## EPS15 (Epidermal growth factor receptor pathway substrate 15), Chlorocebus sabaeus

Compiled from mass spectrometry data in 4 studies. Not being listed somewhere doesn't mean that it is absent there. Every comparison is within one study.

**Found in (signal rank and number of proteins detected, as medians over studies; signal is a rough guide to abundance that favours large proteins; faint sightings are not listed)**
- Vero E6 cells; #2200 of 6100 (1 study)
- Vero E6 cells (Chlorocebus sabaeus with Severe acute respiratory syndrome coronavirus 2); #2000 of 4400 (3 studies, 1000 to 2100)
- COS-7 cells; #4800 of 7900 (1 study)